3,3-Dimethylglutaric acid

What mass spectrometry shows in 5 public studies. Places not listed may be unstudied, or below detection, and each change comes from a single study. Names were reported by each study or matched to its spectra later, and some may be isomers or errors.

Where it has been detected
- feces (Homo sapiens)	1 study
- colorectal cancer cells (Homo sapiens)	1 study
- blood serum (Mus musculus)	1 study
- liver (Mus musculus)	1 study
- urine (Rattus norvegicus)	1 study

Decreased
- human feces; colorectal adenoma vs healthy controls: 2.2x (n=30)